**N-lysine methyltransferase SMYD2-A (smyd2a), Danio rerio**

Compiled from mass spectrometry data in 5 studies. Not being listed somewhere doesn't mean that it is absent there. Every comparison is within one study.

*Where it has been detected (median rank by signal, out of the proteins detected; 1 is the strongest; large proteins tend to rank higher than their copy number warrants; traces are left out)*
- retina [no. 600 of 1300 (1 study)]
- atrium [no. 1800 of 5300 (1 study)]
- ventricle [no. 1800 of 5000 (1 study)]
- larval trunk [no. 2200 of 5700 (1 study)]
- embryo [no. 4100 of 7700 (1 study)]
- PAC2 cells [no. 4100 of 6400 (1 study)]

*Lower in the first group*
- day 14 (stationary phase) vs day 8 (exponential phase) [zebrafish PAC2 embryonic cell line cultured cells]: 1.7-fold (n=4)